Title: Synaptoneurosome proteome of human superior temporal gyrus from non-demented controls (1 to 188 of 6421)

Synaptoneurosomes were isolated from post-mortem superior temporal gyrus (Brodmann areas 41/42) of people without dementia by filtering cortical homogenate and pelleting it at low speed. Unlike purer synaptic fractions, these particles keep both presynaptic terminals and attached postsynaptic elements, and they can carry fragments of nearby glial processes. Protein from several donors was pooled before labelling with isobaric tags and analysis by mass spectrometry. This region is heavily affected in Alzheimer's disease, so these controls serve as a baseline for a vulnerable area.

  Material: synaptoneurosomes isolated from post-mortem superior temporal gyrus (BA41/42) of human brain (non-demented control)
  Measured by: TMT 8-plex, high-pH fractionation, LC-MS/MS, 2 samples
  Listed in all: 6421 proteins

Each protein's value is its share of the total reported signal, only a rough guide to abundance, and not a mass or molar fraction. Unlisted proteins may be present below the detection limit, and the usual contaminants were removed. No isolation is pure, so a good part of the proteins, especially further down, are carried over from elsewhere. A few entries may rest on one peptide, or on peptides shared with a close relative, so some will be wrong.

1. SPTAN1 Spectrin alpha chain, non-erythrocytic 1	0.89%, known location: cytoplasm and cytoskeleton
2. SPTBN1 Spectrin beta chain, non-erythrocytic 1	0.76%, known location: cytoplasm and cytoskeleton
3. CNP 2',3'-cyclic-nucleotide 3'-phosphodiesterase	0.61%, known location: membrane and melanosome
4. TUBA1A Tubulin alpha-1A chain	0.58%, known location: cytoplasm and cytoskeleton
5. TUBB2A Tubulin beta-2A chain	0.5%, known location: cytoplasm and cytoskeleton
6. PLP1 Myelin proteolipid protein	0.49%, known location: cell membrane and myelin membrane
7. DYNC1H1 Cytoplasmic dynein 1 heavy chain 1	0.47%, known location: cytoplasm and cytoskeleton
8. STXBP1 Syntaxin-binding protein 1	0.47%, known location: cytoplasm and cytosol
9. BASP1 Brain acid soluble protein 1	0.47%, known location: cell membrane and cell projection
10. DPYSL2 Dihydropyrimidinase-related protein 2	0.44%, known location: cytoplasm and cytosol
11. PLEC Plectin	0.44%, known location: cytoplasm and cytoskeleton
12. ANK2 Ankyrin-2	0.42%, known location: cytoplasm and cytoskeleton
13. ATP1A2 Sodium/potassium-transporting ATPase subunit alpha-2	0.39%, known location: membrane and cell membrane
14. CLTC Clathrin heavy chain 1	0.37%, known location: cytoplasmic vesicle membrane and membrane
15. HSPA8 Heat shock cognate 71 kDa protein	0.36%, known location: cytoplasm and melanosome
16. MBP Myelin basic protein	0.36%, known location: myelin membrane and nucleus
17. ATP5F1A ATP synthase F(1) complex subunit alpha, mitochondrial	0.34%, known location: mitochondrion and cell membrane
18. MAP1B Microtubule-associated protein 1B	0.34%, known location: cytoplasm and cytoskeleton
19. ATP1A1 Sodium/potassium-transporting ATPase subunit alpha-1	0.31%, known location: cell membrane and basolateral cell membrane
20. YWHAE 14-3-3 protein epsilon	0.31%, known location: nucleus and cytoplasm
21. NSF Vesicle-fusing ATPase	0.31%, known location: cytoplasm
22. MAP1A Microtubule-associated protein 1A	0.3%, known location: cytoplasm and cytoskeleton
23. HK1 Hexokinase-1	0.29%, known location: mitochondrion and cytoplasm
24. DNM1 Dynamin-1	0.29%, known location: cell membrane and membrane
25. NCAM1 Neural cell adhesion molecule 1	0.27%, known location: cell membrane and secreted
26. PKM Pyruvate kinase PKM	0.27%, known location: cytoplasm and nucleus
27. MAP2 Microtubule-associated protein 2	0.26%, known location: cytoplasm and cytoskeleton
28. CALM3/CALM2/CALM1 Calmodulin-3	0.26%, known location: cytoplasm and cytoskeleton
29. SYN1 Synapsin-1	0.26%, known location: synapse and Golgi
30. GNAO1 Guanine nucleotide-binding protein G(o) subunit alpha	0.25%, known location: cell membrane and membrane
31. ANXA6 Annexin A6	0.25%, known location: cytoplasm and melanosome
32. BSN Protein bassoon	0.25%, known location: cytoplasm and presynaptic active zone
33. GAPDH Glyceraldehyde-3-phosphate dehydrogenase	0.25%, known location: cytoplasm and cytosol
34. MDH2 Malate dehydrogenase, mitochondrial	0.24%, known location: mitochondrion
35. ATP1A3 Sodium/potassium-transporting ATPase subunit alpha-3	0.24%, known location: cell membrane
36. GAP43 Neuromodulin	0.24%, known location: cell membrane and cell projection
37. ATP5F1B ATP synthase F(1) complex subunit beta, mitochondrial	0.23%, known location: mitochondrion
38. HSPA9 Stress-70 protein, mitochondrial	0.23%, known location: mitochondrion and nucleus
39. GOT2 Aspartate aminotransferase, mitochondrial	0.23%, known location: mitochondrion and cell membrane
40. TUBB4B Tubulin beta-4B chain	0.23%, known location: cytoplasm and cytoskeleton
41. MYH10 Myosin-10	0.22%, known location: cell projection and lamellipodium
42. HSP90AB1 Heat shock protein HSP 90-beta	0.22%, known location: cytoplasm and melanosome
43. ALDOA Fructose-bisphosphate aldolase A	0.21%, known location: cytoplasm and myofibril
44. NEFM Neurofilament medium polypeptide	0.21%, known location: cytoplasm and cytoskeleton
45. CKB Creatine kinase B-type	0.2%, known location: cytoplasm and cytosol
46. ACO2 Aconitate hydratase, mitochondrial	0.2%, known location: mitochondrion
47. SYNE1 Nesprin-1	0.2%, known location: nucleus and cytoplasm
48. NNT NAD(P) transhydrogenase, mitochondrial	0.2%, known location: mitochondrion
49. CNTN1 Contactin-1	0.2%, known location: cell membrane
50. PGK1 Phosphoglycerate kinase 1	0.19%, known location: cytoplasm and cytosol
51. MACF1 Microtubule-actin cross-linking factor 1, isoforms 1/2/3/4/5	0.19%, known location: cytoplasm and cytoskeleton
52. AP2A1 AP-2 complex subunit alpha-1	0.19%, known location: cell membrane and membrane
53. NEFL Neurofilament light polypeptide	0.19%, known location: cell projection and axon
54. GLUD1 Glutamate dehydrogenase 1, mitochondrial	0.19%, known location: mitochondrion and endoplasmic reticulum
55. MYO5A Unconventional myosin-Va	0.19%
56. ATP2B2 Plasma membrane calcium-transporting ATPase 2	0.18%, known location: cell membrane and synapse
57. STX1B Syntaxin-1B	0.18%, known location: membrane and nucleus
58. DST Dystonin	0.18%, known location: cytoplasm and cytoskeleton
59. ENO1 Alpha-enolase	0.18%, known location: cytoplasm and cell membrane
60. ATP2A2 Sarcoplasmic/endoplasmic reticulum calcium ATPase 2	0.18%, known location: endoplasmic reticulum and sarcoplasmic reticulum membrane
61. VSNL1 Visinin-like protein 1	0.18%
62. SYT1 Synaptotagmin-1	0.18%, known location: cytoplasmic vesicle and secretory vesicle membrane
63. VDAC1 Non-selective voltage-gated ion channel VDAC1	0.17%, known location: mitochondrion and cell membrane
64. HSPD1 60 kDa heat shock protein, mitochondrial	0.17%, known location: mitochondrion
65. ATP1B1 Sodium/potassium-transporting ATPase subunit beta-1	0.17%, known location: cell membrane and apical cell membrane
66. EPB41L3 Band 4.1-like protein 3	0.17%, known location: cytoplasm and cytoskeleton
67. GFAP Glial fibrillary acidic protein	0.16%, known location: cytoplasm
68. TLN2 Talin-2	0.16%, known location: cytoplasm and cell junction
69. NFASC Neurofascin	0.16%, known location: cell membrane and cell junction
70. YWHAZ 14-3-3 protein zeta/delta	0.16%, known location: cytoplasm and melanosome
71. HSP90AA1 Heat shock protein HSP 90-alpha	0.15%, known location: nucleus and cytoplasm
72. UCHL1 Ubiquitin carboxyl-terminal hydrolase isozyme L1	0.15%, known location: cytoplasm and endoplasmic reticulum
73. IMMT MICOS complex subunit MIC60	0.15%, known location: mitochondrion
74. NDUFS1 NADH-ubiquinone oxidoreductase 75 kDa subunit, mitochondrial	0.15%, known location: mitochondrion
75. ACTN1 Alpha-actinin-1	0.15%, known location: cytoplasm and cytoskeleton
76. ATP6V1A V-type proton ATPase catalytic subunit A	0.15%, known location: cytoplasm and cytosol
77. NAPB Beta-soluble NSF attachment protein	0.15%, known location: membrane
78. IDH2 Isocitrate dehydrogenase [NADP], mitochondrial	0.14%, known location: mitochondrion
79. SEPTIN7 Septin-7	0.14%, known location: cytoplasm and chromosome
80. ACTN4 Alpha-actinin-4	0.14%, known location: nucleus and cytoplasm
81. MYH9 Myosin-9	0.14%, known location: cytoplasm and cytoskeleton
82. AP2B1 AP-2 complex subunit beta	0.14%, known location: cell membrane and membrane
83. MDH1 Malate dehydrogenase, cytoplasmic	0.14%, known location: cytoplasm and cytosol
84. PACSIN1 Protein kinase C and casein kinase substrate in neurons protein 1	0.14%, known location: cytoplasm and cell projection
85. E5KLM1 Mitochondrial dynamin-like 120 kDa protein	0.14%
86. LDHB L-lactate dehydrogenase B chain	0.14%, known location: cytoplasm and mitochondrion
87. SLC25A12 Electrogenic aspartate/glutamate antiporter SLC25A12, mitochondrial	0.14%, known location: mitochondrion
88. GDI1 Rab GDP dissociation inhibitor alpha	0.14%, known location: cytoplasm and Golgi
89. PCLO Protein piccolo	0.13%, known location: presynaptic active zone
90. ATP2B4 Plasma membrane calcium-transporting ATPase 4	0.13%, known location: cell membrane and cell projection
91. ATP6V0A1 V-type proton ATPase 116 kDa subunit a 1	0.13%, known location: cytoplasmic vesicle and clathrin-coated vesicle membrane
92. CAMK2A Calcium/calmodulin-dependent protein kinase type II subunit alpha	0.13%, known location: synapse and postsynaptic density
93. PLCB1 1-phosphatidylinositol 4,5-bisphosphate phosphodiesterase beta-1	0.13%, known location: nucleus and cytoplasm
94. DLD Dihydrolipoyl dehydrogenase, mitochondrial	0.13%, known location: mitochondrion and nucleus
95. L1CAM Neural cell adhesion molecule L1	0.13%, known location: cell membrane and cell projection
96. PYGB Glycogen phosphorylase, brain form	0.13%
97. AARS1 Alanine--tRNA ligase, cytoplasmic	0.13%, known location: cytoplasm and nucleus
98. SH3GL2 Endophilin-A1	0.12%, known location: cytoplasm and membrane
99. SLC25A6 ADP/ATP translocase 3	0.12%, known location: mitochondrion and membrane
100. PPIA Peptidyl-prolyl cis-trans isomerase A	0.12%, known location: cytoplasm and secreted
101. SLC25A3 Solute carrier family 25 member 3	0.12%, known location: mitochondrion
102. CFL1 Cofilin-1	0.12%, known location: nucleus and cytoplasm
103. ENO2 Gamma-enolase	0.12%, known location: cytoplasm and cell membrane
104. GNB1 Guanine nucleotide-binding protein G(I)/G(S)/G(T) subunit beta-1	0.12%
105. HSPA12A Heat shock 70 kDa protein 12A	0.12%, known location: cytoplasm and nucleus
106. SNAP25 Synaptosomal-associated protein 25	0.12%, known location: cytoplasm and perinuclear region
107. TOMM70 Mitochondrial import receptor subunit TOM70	0.12%, known location: mitochondrion
108. PDHA1 Pyruvate dehydrogenase E1 component subunit alpha, somatic form, mitochondrial	0.12%, known location: mitochondrion
109. RTN4 Reticulon-4	0.12%, known location: endoplasmic reticulum and cell membrane
110. MAPT Microtubule-associated protein tau	0.12%, known location: cytoplasm and cytosol
111. PTPRZ1 Receptor-type tyrosine-protein phosphatase zeta	0.12%, known location: cell membrane and secreted
112. B4DVJ0 Glucose-6-phosphate isomerase	0.12%
113. MAP6 Microtubule-associated protein 6	0.11%, known location: cytoplasm and cytoskeleton
114. SPTBN2 Spectrin beta chain, non-erythrocytic 2	0.11%, known location: cytoplasm and cytoskeleton
115. DMXL2 DmX-like protein 2	0.11%, known location: cytoplasmic vesicle and secretory vesicle
116. BIN1 Myc box-dependent-interacting protein 1	0.11%, known location: nucleus and cytoplasm
117. HBB Hemoglobin subunit beta	0.11%
118. HSPA4 Heat shock 70 kDa protein 4	0.11%, known location: cytoplasm
119. ATP6V1B2 V-type proton ATPase subunit B, brain isoform	0.11%, known location: apical cell membrane and melanosome
120. PFKP ATP-dependent 6-phosphofructokinase, platelet type	0.11%, known location: cytoplasm
121. CCT8 T-complex protein 1 subunit theta	0.11%, known location: cytoplasm and cytoskeleton
122. AKAP12 A-kinase anchor protein 12	0.11%, known location: cytoplasm and cell cortex
123. VDAC2 Non-selective voltage-gated ion channel VDAC2	0.11%, known location: mitochondrion and membrane
124. ATP5F1C ATP synthase F(1) complex subunit gamma, mitochondrial	0.11%, known location: mitochondrion
125. LRPPRC Leucine-rich PPR motif-containing protein, mitochondrial	0.11%, known location: mitochondrion and nucleus
126. TPI1 Triosephosphate isomerase	0.11%, known location: cytoplasm
127. ROCK2 Rho-associated protein kinase 2	0.11%, known location: cytoplasm and cell membrane
128. DCTN1 Dynactin subunit 1	0.11%, known location: cytoplasm and cytoskeleton
129. FASN Fatty acid synthase	0.11%, known location: cytoplasm and melanosome
130. EPB41L1 Band 4.1-like protein 1	0.11%
131. NCAM2 Neural cell adhesion molecule 2	0.11%, known location: cell membrane
132. PEBP1 Phosphatidylethanolamine-binding protein 1	0.1%, known location: cytoplasm
133. OGDH 2-oxoglutarate dehydrogenase complex component E1	0.1%, known location: mitochondrion and nucleus
134. UQCRC2 Cytochrome b-c1 complex subunit 2, mitochondrial	0.1%, known location: mitochondrion
135. ANK3 Ankyrin-3	0.1%, known location: cytoplasm and cytoskeleton
136. ADD2 Beta-adducin	0.1%, known location: cytoplasm and cytoskeleton
137. VCP Transitional endoplasmic reticulum ATPase	0.1%, known location: cytoplasm and cytosol
138. YWHAG 14-3-3 protein gamma	0.1%, known location: cytoplasm and cytosol
139. CNTNAP1 Contactin-associated protein 1	0.1%, known location: membrane and cell junction
140. SIRPA Tyrosine-protein phosphatase non-receptor type substrate 1	0.1%, known location: membrane
141. VCAN Versican core protein	0.1%, known location: secreted and extracellular space
142. RAB1B/RAB1C Ras-related protein Rab-1B	0.1%, known location: cytoplasm and membrane
143. SUCLA2 Succinate--CoA ligase [ADP-forming] subunit beta, mitochondrial	0.1%, known location: mitochondrion
144. ATP6V1E1 V-type proton ATPase subunit E 1	0.099%, known location: apical cell membrane and cytoplasmic vesicle
145. CKAP5 Cytoskeleton-associated protein 5	0.099%, known location: cytoplasm and cytoskeleton
146. RYR2 Ryanodine receptor 2	0.099%, known location: sarcoplasmic reticulum membrane
147. STIP1 Stress-induced-phosphoprotein 1	0.099%, known location: cytoplasm and nucleus
148. DPP6 A-type potassium channel modulatory protein DPP6	0.099%, known location: cell membrane
149. HADHA Trifunctional enzyme subunit alpha, mitochondrial	0.099%, known location: mitochondrion
150. OXCT1 Succinyl-CoA:3-ketoacid coenzyme A transferase 1, mitochondrial	0.098%, known location: mitochondrion
151. AMPH Amphiphysin	0.098%, known location: cytoplasmic vesicle and secretory vesicle
152. PSD3 PH and SEC7 domain-containing protein 3	0.098%, known location: cell membrane and cell projection
153. CAMKV CaM kinase-like vesicle-associated protein	0.097%, known location: cell membrane and cytoplasmic vesicle membrane
154. PRDX1 Peroxiredoxin-1	0.097%, known location: cytoplasm and melanosome
155. SEPTIN11 Septin-11	0.096%, known location: cytoplasm and cytoskeleton
156. PDHB Pyruvate dehydrogenase E1 component subunit beta, mitochondrial	0.096%, known location: mitochondrion
157. TNR Tenascin-R	0.096%, known location: secreted and extracellular space
158. AFG3L2 Mitochondrial inner membrane m-AAA protease component AFG3L2	0.096%, known location: mitochondrion
159. CAND1 Cullin-associated NEDD8-dissociated protein 1	0.095%, known location: cytoplasm and nucleus
160. CACNA2D1 Voltage-dependent calcium channel subunit alpha-2/delta-1	0.095%, known location: membrane and cell membrane
161. GDA Guanine deaminase	0.095%
162. SLC1A2 Excitatory amino acid transporter 2	0.094%, known location: cell membrane
163. PLXNA4 Plexin-A4	0.094%, known location: cell membrane
164. SLC25A11 Mitochondrial 2-oxoglutarate/malate carrier protein	0.094%, known location: mitochondrion
165. ALDOC Fructose-bisphosphate aldolase C	0.094%
166. YWHAH 14-3-3 protein eta	0.094%
167. MYO18A Unconventional myosin-XVIIIa	0.094%, known location: Golgi and cytoplasm
168. CAMK2D Calcium/calmodulin-dependent protein kinase type II subunit delta	0.093%
169. SEPTIN5 Septin-5	0.092%, known location: cytoplasm and cytoskeleton
170. CAMK2G Calcium/calmodulin-dependent protein kinase type II subunit gamma	0.092%, known location: sarcoplasmic reticulum membrane
171. GSN Gelsolin	0.092%, known location: cytoplasm and cytoskeleton
172. PGAM1 Phosphoglycerate mutase 1	0.092%
173. HSPA2 Heat shock-related 70 kDa protein 2	0.091%, known location: cytoplasm and cytoskeleton
174. SRCIN1 SRC kinase signaling inhibitor 1	0.091%, known location: cytoplasm and cytoskeleton
175. TKT Transketolase	0.091%
176. ATP5PD ATP synthase peripheral stalk subunit d, mitochondrial	0.091%, known location: mitochondrion
177. IDH3A Isocitrate dehydrogenase [NAD] subunit alpha, mitochondrial	0.091%, known location: mitochondrion
178. SYNJ1 Synaptojanin-1	0.091%, known location: cytoplasm and perinuclear region
179. OXR1 Oxidation resistance protein 1	0.091%, known location: mitochondrion
180. DNM1L Dynamin-1-like protein	0.091%, known location: cytoplasm and cytosol
181. CS Citrate synthase, mitochondrial	0.091%, known location: mitochondrion
182. CAMK2B Calcium/calmodulin-dependent protein kinase type II subunit beta	0.091%, known location: cytoplasm and cytoskeleton
183. NPEPPS Puromycin-sensitive aminopeptidase	0.091%, known location: cytoplasm and cytosol
184. SEPTIN3 Neuronal-specific septin-3	0.09%, known location: cytoplasm and cytoskeleton
185. HSPA1B/HSPA1A Heat shock 70 kDa protein 1B	0.09%, known location: cytoplasm and cytoskeleton
186. UBA1 Ubiquitin-like modifier-activating enzyme 1	0.09%, known location: cytoplasm and mitochondrion
187. CANX Calnexin	0.09%, known location: endoplasmic reticulum and mitochondrion
188. VDAC3 Non-selective voltage-gated ion channel VDAC3	0.09%, known location: mitochondrion and membrane

Cytoskeletal proteins (spectrins, tubulins, microtubule-associated proteins) dominate the top, along with presynaptic machinery such as syntaxin-binding protein 1, synapsin-1, dynamin-1, NSF and bassoon. The myelin proteins CNP, PLP1 and MBP also rank high, which shows that this low-speed preparation carries a good deal of myelin alongside synaptic material. Mitochondrial enzymes such as ATP synthase subunits, MDH2 and aconitase reflect mitochondria carried into the preparation, including those trapped in synaptic terminals.